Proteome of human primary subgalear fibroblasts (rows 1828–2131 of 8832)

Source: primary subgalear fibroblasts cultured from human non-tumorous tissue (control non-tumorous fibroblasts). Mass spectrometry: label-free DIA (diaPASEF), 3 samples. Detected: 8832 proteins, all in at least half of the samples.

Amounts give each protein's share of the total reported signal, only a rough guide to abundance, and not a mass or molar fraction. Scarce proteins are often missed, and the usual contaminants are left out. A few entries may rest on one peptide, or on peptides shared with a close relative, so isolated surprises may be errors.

Rank	Gene	Accession	Protein name	Abundance (ppm)
1828	CDC42EP1	Q00587	Cdc42 effector protein 1	97
1829	ABI2	Q9NYB9	Abl interactor 2	97
1830	RAB35	Q15286	Ras-related protein Rab-35	97
1831	PCCB	P05166	Propionyl-CoA carboxylase beta chain, mitochondrial	97
1832	FNTB	P49356	Protein farnesyltransferase subunit beta	97
1833	CEPT1	Q9Y6K0	Choline/ethanolaminephosphotransferase 1	97
1834	SLC41A3	Q96GZ6	Solute carrier family 41 member 3	96
1835	ACOX3	O15254	Peroxisomal acyl-coenzyme A oxidase 3	96
1836	MAP2K2	P36507	Dual specificity mitogen-activated protein kinase kinase 2	96
1837	CUL2	Q13617	Cullin-2	96
1838	LAMB1	P07942	Laminin subunit beta-1	96
1839	TAPBP	O15533	Tapasin	96
1840	STUB1	Q9UNE7	E3 ubiquitin-protein ligase CHIP	96
1841	RNPEPL1	Q9HAU8	Aminopeptidase RNPEPL1	96
1842	ARHGEF40	Q8TER5	Rho guanine nucleotide exchange factor 40	96
1843	LZTFL1	Q9NQ48	Leucine zipper transcription factor-like protein 1	96
1844	CCDC25	Q86WR0	Coiled-coil domain-containing protein 25	96
1845	CMBL	Q96DG6	Carboxymethylenebutenolidase homolog	96
1846	UAP1	Q16222	UDP-N-acetylhexosamine pyrophosphorylase	96
1847	DYNLT1	P63172	Dynein light chain Tctex-type 1	96
1848	BRI3	O95415	Membrane protein BRI3	96
1849	CCDC124	Q96CT7	Coiled-coil domain-containing protein 124	95
1850	BABAM2	Q9NXR7	BRISC and BRCA1-A complex member 2	95
1851	LUC7L3	O95232	Luc7-like protein 3	95
1852	SPTBN4	Q9H254	Spectrin beta chain, non-erythrocytic 4	95
1853	ALAD	P13716	Delta-aminolevulinic acid dehydratase	95
1854	IFIT1	P09914	Antiviral innate immune response effector IFIT1	95
1855	LSM12	Q3MHD2	Protein LSM12	95
1856	EIF2B4	Q9UI10	Translation initiation factor eIF2B subunit delta	95
1857	CCS	O14618	Copper chaperone for superoxide dismutase	95
1858	OCC1	Q8TAD7	Overexpressed in colon carcinoma 1 protein	95
1859	CA12	O43570	Carbonic anhydrase 12	95
1860	MARCKSL1	P49006	MARCKS-related protein	95
1861	SRRM1	Q8IYB3	Serine/arginine repetitive matrix protein 1	94
1862	DNAJC10	Q8IXB1	DnaJ homolog subfamily C member 10	94
1863	CHCHD3	Q9NX63	MICOS complex subunit MIC19	94
1864	SPCS3	P61009	Signal peptidase complex subunit 3	94
1865	SLC30A1	Q9Y6M5	Proton-coupled zinc antiporter SLC30A1	94
1866	FYCO1	Q9BQS8	FYVE and coiled-coil domain-containing protein 1	94
1867	ACBD3	Q9H3P7	Golgi resident protein GCP60	94
1868	SKIC2	Q15477	Superkiller complex protein 2	94
1869	CISD2	Q8N5K1	CDGSH iron-sulfur domain-containing protein 2	94
1870	BPNT1	O95861	3'(2'),5'-bisphosphate nucleotidase 1	94
1871	TBCC	Q15814	Tubulin-specific chaperone C	94
1872	PRPF19	Q9UMS4	Pre-mRNA-processing factor 19	94
1873	MYL9	P24844	Myosin regulatory light polypeptide 9	94
1874	PPIH	O43447	Peptidyl-prolyl cis-trans isomerase H	93
1875	PITPNB	P48739	Phosphatidylinositol transfer protein beta isoform	93
1876	EIF2B5	Q13144	Translation initiation factor eIF2B subunit epsilon	93
1877	SUN1	O94901	SUN domain-containing protein 1	93
1878	NPR2	P20594	Atrial natriuretic peptide receptor 2	93
1879	TRMT112	Q9UI30	Multifunctional methyltransferase subunit TRM112-like protein	93
1880	ZC3HAV1	Q7Z2W4	Zinc finger CCCH-type antiviral protein 1	93
1881	RUFY1	Q96T51	RUN and FYVE domain-containing protein 1	93
1882	TYMP	P19971	Thymidine phosphorylase	93
1883	GIGYF2	Q6Y7W6	GRB10-interacting GYF protein 2	93
1884	RGS7	P49802	Regulator of G-protein signaling 7	92
1885	DEK	P35659	Protein DEK	92
1886	COMMD3	Q9UBI1	COMM domain-containing protein 3	92
1887	SLC27A1	Q6PCB7	Long-chain fatty acid transport protein 1	92
1888	QPRT	Q15274	Nicotinate-nucleotide pyrophosphorylase [carboxylating]	92
1889	GPC6	Q9Y625	Glypican-6	92
1890	FBL	P22087	rRNA 2'-O-methyltransferase fibrillarin	92
1891	RPS27	P42677	Small ribosomal subunit protein eS27	92
1892	SCCPDH	Q8NBX0	Saccharopine dehydrogenase-like oxidoreductase	92
1893	PLXNB2	O15031	Plexin-B2	92
1894	INPP1	P49441	Inositol polyphosphate 1-phosphatase	92
1895	RAB3IL1	Q8TBN0	Guanine nucleotide exchange factor for Rab-3A	91
1896	GSTM5	P46439	Glutathione S-transferase Mu 5	91
1897	GNL1	P36915	Guanine nucleotide-binding protein-like 1	91
1898	SNRNP70	P08621	U1 small nuclear ribonucleoprotein 70 kDa	91
1899	SMU1	Q2TAY7	WD40 repeat-containing protein SMU1	91
1900	VAC14	Q08AM6	Protein VAC14 homolog	91
1901	TTLL12	Q14166	Tubulin--tyrosine ligase-like protein 12	91
1902	ATP5MJ	P56378	ATP synthase F(0) complex subunit j, mitochondrial	91
1903	EWSR1	Q01844	RNA-binding protein EWS	91
1904	ACP1	P24666	Low molecular weight phosphotyrosine protein phosphatase	91
1905	MPZL1	O95297	Myelin protein zero-like protein 1	91
1906	LYPLA1	O75608	Acyl-protein thioesterase 1	91
1907	FAF2	Q96CS3	FAS-associated factor 2	91
1908	STX4	Q12846	Syntaxin-4	91
1909	FAHD2A	Q96GK7	Oxaloacetate tautomerase FAHD2A, mitochondrial	91
1910	NECAP2	Q9NVZ3	Adaptin ear-binding coat-associated protein 2	90
1911	BIN1	O00499	Myc box-dependent-interacting protein 1	90
1912	DAZAP1	Q96EP5	DAZ-associated protein 1	90
1913	ACY1	Q03154	Aminoacylase-1	90
1914	TMTC3	Q6ZXV5	Protein O-mannosyl-transferase TMTC3	90
1915	ITGB3	P05106	Integrin beta-3	90
1916	PCNP	Q8WW12	PEST proteolytic signal-containing nuclear protein	90
1917	MPC2	O95563	Mitochondrial pyruvate carrier 2	90
1918	LRRC32	Q14392	Transforming growth factor beta activator LRRC32	90
1919	WDR77	Q9BQA1	Methylosome protein WDR77	90
1920	GALM	Q96C23	Galactose mutarotase	90
1921	BUB3	O43684	Mitotic checkpoint protein BUB3	90
1922	H1-0	P07305	Histone H1.0	90
1923	CHMP3	Q9Y3E7	Charged multivesicular body protein 3	90
1924	SRSF10	O75494	Serine/arginine-rich splicing factor 10	89
1925	PTMS	P20962	Parathymosin	89
1926	TMEM192	Q8IY95	Transmembrane protein 192	89
1927	RP2	O75695	Protein XRP2	89
1928	UBA7	P41226	Ubiquitin-like modifier-activating enzyme 7	89
1929	H6PD	O95479	GDH/6PGL endoplasmic bifunctional protein	89
1930	SRR	Q9GZT4	Serine racemase	89
1931	PRKRA	O75569	Interferon-inducible double-stranded RNA-dependent protein kinase activator A	89
1932	CLIP2	Q9UDT6	CAP-Gly domain-containing linker protein 2	89
1933	MBNL1	Q9NR56	Muscleblind-like protein 1	89
1934	FADS2	O95864	Acyl-CoA 6-desaturase	89
1935	SERPINB2	P05120	Plasminogen activator inhibitor 2	88
1936	MICOS13	Q5XKP0	MICOS complex subunit MIC13	88
1937	TEX264	Q9Y6I9	Testis-expressed protein 264	88
1938	RELA	Q04206	Transcription factor p65	88
1939	RAB6D	Q53S08	Ras-related protein Rab-6D	88
1940	IER3IP1	Q9Y5U9	Immediate early response 3-interacting protein 1	88
1941	UBTD1	Q9HAC8	Ubiquitin domain-containing protein 1	88
1942	PRNP	P04156	Major prion protein	88
1943	DENND10	Q8TCE6	DENN domain-containing protein 10	88
1944	SUGP1	Q8IWZ8	SURP and G-patch domain-containing protein 1	88
1945	HSPG2	P98160	Basement membrane-specific heparan sulfate proteoglycan core protein	88
1946	MTHFD1L	Q6UB35	Monofunctional C1-tetrahydrofolate synthase, mitochondrial	88
1947	EIF4A3	P38919	Eukaryotic initiation factor 4A-III	88
1948	NLN	Q9BYT8	Neurolysin, mitochondrial	88
1949	PIP4P1	Q86T03	Type 1 phosphatidylinositol 4,5-bisphosphate 4-phosphatase	88
1950	COMMD5	Q9GZQ3	COMM domain-containing protein 5	88
1951	EIF2B2	P49770	Translation initiation factor eIF2B subunit beta	88
1952	UBQLN2	Q9UHD9	Ubiquilin-2	88
1953	TMEM30A	Q9NV96	Cell cycle control protein 50A	88
1954	SCAMP1	O15126	Secretory carrier-associated membrane protein 1	88
1955	FDXR	P22570	NADPH:adrenodoxin oxidoreductase, mitochondrial	88
1956	TSPAN3	O60637	Tetraspanin-3	88
1957	TGM2	P21980	Protein-glutamine gamma-glutamyltransferase 2	87
1958	HNRNPAB	Q99729	Heterogeneous nuclear ribonucleoprotein A/B	87
1959	RALB	P11234	Ras-related protein Ral-B	87
1960	BTF3L4	Q96K17	Transcription factor BTF3 homolog 4	87
1961	TRIP6	Q15654	Thyroid receptor-interacting protein 6	87
1962	GPC1	P35052	Glypican-1	87
1963	CPS1	P31327	Carbamoyl-phosphate synthase [ammonia], mitochondrial	87
1964	TMEM126A	Q9H061	Transmembrane protein 126A	87
1965	FAS	P25445	Tumor necrosis factor receptor superfamily member 6	87
1966	TMED4	Q7Z7H5	Transmembrane emp24 domain-containing protein 4	87
1967	ANKFY1	Q9P2R3	Rabankyrin-5	87
1968	MYO5A	Q9Y4I1	Unconventional myosin-Va	86
1969	NYNRIN	Q9P2P1	Protein NYNRIN	86
1970	RAB9B	Q9NP90	Ras-related protein Rab-9B	86
1971	PMPCB	O75439	Mitochondrial-processing peptidase subunit beta	86
1972	SNRPA	P09012	U1 small nuclear ribonucleoprotein A	86
1973	KIFAP3	Q92845	Kinesin-associated protein 3	86
1974	COA3	Q9Y2R0	Cytochrome c oxidase assembly factor 3 homolog, mitochondrial	86
1975	CSNK2B	P67870	Casein kinase II subunit beta	86
1976	PTPN11	Q06124	Tyrosine-protein phosphatase non-receptor type 11	86
1977	TES	Q9UGI8	Testin	86
1978	ADAM9	Q13443	Disintegrin and metalloproteinase domain-containing protein 9	86
1979	ACOT13	Q9NPJ3	Acyl-coenzyme A thioesterase 13	86
1980	PIN1	Q13526	Peptidyl-prolyl cis-trans isomerase NIMA-interacting 1	86
1981	COMMD4	Q9H0A8	COMM domain-containing protein 4	86
1982	TMT1A	Q9H8H3	Thiol S-methyltransferase TMT1A	86
1983	GAMT	Q14353	Guanidinoacetate N-methyltransferase	86
1984	PBDC1	Q9BVG4	Protein PBDC1	86
1985	TGOLN2	O43493	Trans-Golgi network integral membrane protein 2	85
1986	PSMB9	P28065	Proteasome subunit beta type-9	85
1987	PRPF8	Q6P2Q9	Pre-mRNA-processing-splicing factor 8	85
1988	ALG5	Q9Y673	Dolichyl-phosphate beta-glucosyltransferase	85
1989	CSTF2T	Q9H0L4	Cleavage stimulation factor subunit 2 tau variant	85
1990	EXOC8	Q8IYI6	Exocyst complex component 8	85
1991	DDX19A	Q9NUU7	ATP-dependent RNA helicase DDX19A	85
1992	DERL1	Q9BUN8	Derlin-1	85
1993	TIMM50	Q3ZCQ8	Mitochondrial import inner membrane translocase subunit TIM50	85
1994	RAP1A	P62834	Ras-related protein Rap-1A	85
1995	SKIC3	Q6PGP7	Superkiller complex protein 3	84
1996	TBCA	O75347	Tubulin-specific chaperone A	84
1997	NEK7	Q8TDX7	Serine/threonine-protein kinase Nek7	84
1998	HEBP2	Q9Y5Z4	Heme-binding protein 2	84
1999	COG5	Q9UP83	Conserved oligomeric Golgi complex subunit 5	84
2000	LIMS2	Q7Z4I7	LIM and senescent cell antigen-like-containing domain protein 2	84
2001	ACSL4	O60488	Long-chain-fatty-acid--CoA ligase 4	84
2002	ANKRD52	Q8NB46	Serine/threonine-protein phosphatase 6 regulatory ankyrin repeat subunit C	84
2003	GNAI1	P63096	Guanine nucleotide-binding protein G(i) subunit alpha-1	84
2004	CNRIP1	Q96F85	CB1 cannabinoid receptor-interacting protein 1	84
2005	ITGA11	Q9UKX5	Integrin alpha-11	84
2006	CDK13	Q14004	Cyclin-dependent kinase 13	84
2007	UBE2V2	Q15819	Ubiquitin-conjugating enzyme E2 variant 2	84
2008	ACTL6A	O96019	Actin-like protein 6A	84
2009	SRSF2	Q01130	Serine/arginine-rich splicing factor 2	84
2010	POSTN	Q15063	Periostin	84
2011	ALDH6A1	Q02252	Methylmalonate-semialdehyde/malonate-semialdehyde dehydrogenase [acylating], mitochondrial	83
2012	RPA1	P27694	Replication protein A 70 kDa DNA-binding subunit	83
2013	CTHRC1	Q96CG8	Collagen triple helix repeat-containing protein 1	83
2014	UBA5	Q9GZZ9	Ubiquitin-like modifier-activating enzyme 5	83
2015	VPS45	Q9NRW7	Vacuolar protein sorting-associated protein 45	83
2016	MAP7D1	Q3KQU3	MAP7 domain-containing protein 1	83
2017	DPYSL4	O14531	Dihydropyrimidinase-related protein 4	83
2018	TJP1	Q07157	Tight junction protein 1	83
2019	PAXX	Q9BUH6	Protein PAXX	83
2020	MRPS27	Q92552	Small ribosomal subunit protein mS27	83
2021	RRS1	Q15050	Ribosome biogenesis regulatory protein homolog	82
2022	HSDL2	Q6YN16	Hydroxysteroid dehydrogenase-like protein 2	82
2023	TOMM40	O96008	Mitochondrial import receptor subunit TOM40 homolog	82
2024	VPS11	Q9H270	Vacuolar protein sorting-associated protein 11 homolog	82
2025	THBS2	P35442	Thrombospondin-2	82
2026	NHLRC2	Q8NBF2	NHL repeat-containing protein 2	82
2027	PRKG1	Q13976	cGMP-dependent protein kinase 1	82
2028	CUL3	Q13618	Cullin-3	82
2029	CACNA2D1	P54289	Voltage-dependent calcium channel subunit alpha-2/delta-1	82
2030	CD2AP	Q9Y5K6	CD2-associated protein	82
2031	TBC1D5	Q92609	TBC1 domain family member 5	82
2032	CPSF6	Q16630	Cleavage and polyadenylation specificity factor subunit 6	82
2033	MAN2B1	O00754	Lysosomal alpha-mannosidase	82
2034	NIPSNAP2	O75323	Protein NipSnap homolog 2	82
2035	SGCE	O43556	Epsilon-sarcoglycan	82
2036	EPS15L1	Q9UBC2	Epidermal growth factor receptor substrate 15-like 1	82
2037	CASK	O14936	Peripheral plasma membrane protein CASK	82
2038	RPS6KA3	P51812	Ribosomal protein S6 kinase alpha-3	82
2039	RRAS2	P62070	Ras-related protein R-Ras2	82
2040	IDH3G	P51553	Isocitrate dehydrogenase [NAD] subunit gamma, mitochondrial	82
2041	PSMB8	P28062	Proteasome subunit beta type-8	82
2042	FUBP3	Q96I24	Far upstream element-binding protein 3	82
2043	AKR1B10	O60218	Aldo-keto reductase family 1 member B10	81
2044	PSME3	P61289	Proteasome activator complex subunit 3	81
2045	LRRFIP2	Q9Y608	Leucine-rich repeat flightless-interacting protein 2	81
2046	RBM39	Q14498	RNA-binding protein 39	81
2047	CD46	P15529	Membrane cofactor protein	81
2048	CDC42EP2	O14613	Cdc42 effector protein 2	81
2049	BTN3A3	O00478	Butyrophilin subfamily 3 member A3	81
2050	SMC3	Q9UQE7	Structural maintenance of chromosomes protein 3	81
2051	ATXN10	Q9UBB4	Ataxin-10	81
2052	TNFRSF11B	O00300	Tumor necrosis factor receptor superfamily member 11B	81
2053	CTPS1	P17812	CTP synthase 1	81
2054	SAFB2	Q14151	Scaffold attachment factor B2	81
2055	AGFG1	P52594	Arf-GAP domain and FG repeat-containing protein 1	81
2056	SNRPA1	P09661	U2 small nuclear ribonucleoprotein A'	81
2057	BOLA2	Q9H3K6	BolA-like protein 2	81
2058	CUL4B	Q13620	Cullin-4B	81
2059	ATL1	Q8WXF7	Atlastin-1	81
2060	CARM1	Q86X55	Histone-arginine methyltransferase CARM1	81
2061	IDH3B	O43837	Isocitrate dehydrogenase [NAD] subunit beta, mitochondrial	80
2062	ABHD12	Q8N2K0	Lysophosphatidylserine lipase ABHD12	80
2063	HIBCH	Q6NVY1	3-hydroxyisobutyryl-CoA hydrolase, mitochondrial	80
2064	KDSR	Q06136	3-ketodihydrosphingosine reductase	80
2065	FAM98A	Q8NCA5	Protein FAM98A	80
2066	BCAP29	Q9UHQ4	B-cell receptor-associated protein 29	80
2067	WDFY3	Q8IZQ1	WD repeat and FYVE domain-containing protein 3	80
2068	GAR1	Q9NY12	H/ACA ribonucleoprotein complex subunit 1	80
2069	PON2	Q15165	Serum paraoxonase/arylesterase 2	80
2070	SYNE3	Q6ZMZ3	Nesprin-3	80
2071	GLIPR2	Q9H4G4	Golgi-associated plant pathogenesis-related protein 1	80
2072	HSD17B11	Q8NBQ5	Estradiol 17-beta-dehydrogenase 11	80
2073	RECQL	P46063	ATP-dependent DNA helicase Q1	80
2074	TRIP10	Q15642	Cdc42-interacting protein 4	80
2075	MCM3	P25205	DNA replication licensing factor MCM3	80
2076	RAB41	Q5JT25	Ras-related protein Rab-41	80
2077	TYW1B/TYW1	Q6NUM6	S-adenosyl-L-methionine-dependent tRNA 4-demethylwyosine synthase TYW1B	79
2078	COTL1	Q14019	Coactosin-like protein	79
2079	RAB11FIP5	Q9BXF6	Rab11 family-interacting protein 5	79
2080	RB1CC1	Q8TDY2	RB1-inducible coiled-coil protein 1	79
2081	APOBEC3C	Q9NRW3	DNA dC->dU-editing enzyme APOBEC-3C	79
2082	WFS1	O76024	Wolframin	79
2083	PITPNA	Q00169	Phosphatidylinositol transfer protein alpha isoform	79
2084	COL12A1	Q99715	Collagen alpha-1(XII) chain	79
2085	RBM8A	Q9Y5S9	RNA-binding protein 8A	79
2086	TGFB1I1	O43294	Transforming growth factor beta-1-induced transcript 1 protein	79
2087	DMKN	Q6E0U4	Dermokine	79
2088	GUK1	Q16774	Guanylate kinase	79
2089	OSBPL1A	Q9BXW6	Oxysterol-binding protein-related protein 1	79
2090	LANCL1	O43813	Glutathione S-transferase LANCL1	79
2091	MARCHF5	Q9NX47	E3 ubiquitin-protein ligase MARCHF5	79
2092	TPBG	Q13641	Trophoblast glycoprotein	79
2093	ACTR10	Q9NZ32	Actin-related protein 10	79
2094	TOM1L2	Q6ZVM7	TOM1-like protein 2	79
2095	NSUN2	Q08J23	RNA cytosine C(5)-methyltransferase NSUN2	78
2096	IFT122	Q9HBG6	Intraflagellar transport protein 122 homolog	78
2097	NDUFS5	O43920	NADH dehydrogenase [ubiquinone] iron-sulfur protein 5	78
2098	CMYA5	Q8N3K9	Cardiomyopathy-associated protein 5	78
2099	RRP1	P56182	Ribosomal RNA processing protein 1 homolog A	78
2100	UBE2L6	O14933	Ubiquitin/ISG15-conjugating enzyme E2 L6	78
2101	STRN	O43815	Striatin	78
2102	GIPC1	O14908	PDZ domain-containing protein GIPC1	78
2103	MXRA5	Q9NR99	Matrix-remodeling-associated protein 5	78
2104	AAK1	Q2M2I8	AP2-associated protein kinase 1	78
2105	RRAGB	Q5VZM2	Ras-related GTP-binding protein B	78
2106	ATP6V1F	Q16864	V-type proton ATPase subunit F	78
2107	TRIM56	Q9BRZ2	E3 ubiquitin-protein ligase TRIM56	78
2108	APOD	P05090	Apolipoprotein D	78
2109	TAP2	Q03519	Antigen peptide transporter 2	78
2110	SELENOI	Q9C0D9	Ethanolaminephosphotransferase 1	78
2111	NTPCR	Q9BSD7	Cancer-related nucleoside-triphosphatase	77
2112	DAP	P51397	Death-associated protein 1	77
2113	DNAJC11	Q9NVH1	DnaJ homolog subfamily C member 11	77
2114	IST1	P53990	IST1 homolog	77
2115	CCDC6	Q16204	Coiled-coil domain-containing protein 6	77
2116	PHAF1	Q9BSU1	Phagosome assembly factor 1	77
2117	PSD3	Q9NYI0	PH and SEC7 domain-containing protein 3	77
2118	FARP1	Q9Y4F1	FERM, ARHGEF and pleckstrin domain-containing protein 1	77
2119	DPP7	Q9UHL4	Dipeptidyl peptidase 2	77
2120	TSFM	P43897	Elongation factor Ts, mitochondrial	77
2121	NIF3L1	Q9GZT8	NIF3-like protein 1	77
2122	COX7A1	P24310	Cytochrome c oxidase subunit 7A1, mitochondrial	77
2123	PRRX1	P54821	Paired mesoderm homeobox protein 1	77
2124	FUS	P35637	RNA-binding protein FUS	77
2125	VPS51	Q9UID3	Vacuolar protein sorting-associated protein 51 homolog	77
2126	HMOX2	P30519	Heme oxygenase 2	77
2127	SASH1	O94885	SAM and SH3 domain-containing protein 1	77
2128	SLC12A9	Q9BXP2	Solute carrier family 12 member 9	77
2129	LRRN4CL	Q8ND94	LRRN4 C-terminal-like protein	77
2130	NMT2	O60551	Glycylpeptide N-tetradecanoyltransferase 2	77
2131	SH3GLB2	Q9NR46	Endophilin-B2	77